# Staphylococcus aureus Serine protease HtrA-like (SAUSA300_0923) [Q2FI55]

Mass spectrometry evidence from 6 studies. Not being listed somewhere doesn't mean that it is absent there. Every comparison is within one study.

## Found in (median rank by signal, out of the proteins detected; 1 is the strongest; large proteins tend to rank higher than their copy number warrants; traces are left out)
cultured cells; no. 640 of 1400 (6 studies, 400 to 940)

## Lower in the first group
Staphylococcus aureus USA300 Lac (JE2) cells | 6 µM L15 (5 h) vs DMSO | 1.9× (n=4)
cells of Staphylococcus aureus USA300 LAC grown in TSB | 16 h vs 3 h of growth | 1.5× (n=4)
Staphylococcus aureus JE2 (MRSA) cultures grown on agar | growth on bovine serum vs growth on BHI | 2.5× (n=5)
Staphylococcus aureus JE2 (MRSA) cultures grown on agar | growth in milk vs growth on BHI | 1.9× (n=5)